Rattus norvegicus Cyp2t1 – unspecific monooxygenase

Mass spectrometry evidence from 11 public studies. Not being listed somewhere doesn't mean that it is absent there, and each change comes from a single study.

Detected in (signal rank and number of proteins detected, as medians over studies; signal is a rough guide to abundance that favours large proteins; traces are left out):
- liver  no. 1600 of 3900 (6 studies, 960 to 2600)
- submandibular gland  no. 1900 of 4700 (1 study)
- prostate  no. 1800 of 3900 (1 study)
- kidney tubules  no. 3100 of 5900 (1 study)
- testis  no. 3600 of 5600 (1 study)

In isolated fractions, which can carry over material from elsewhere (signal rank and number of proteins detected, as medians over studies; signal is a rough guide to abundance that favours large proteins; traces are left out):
- liver, microsomes  no. 480 of 5400 (1 study)

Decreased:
- liver of adult female Wistar rats | pregnancy (day 18 of gestation) vs non-pregnant | 2.3-fold (n=7)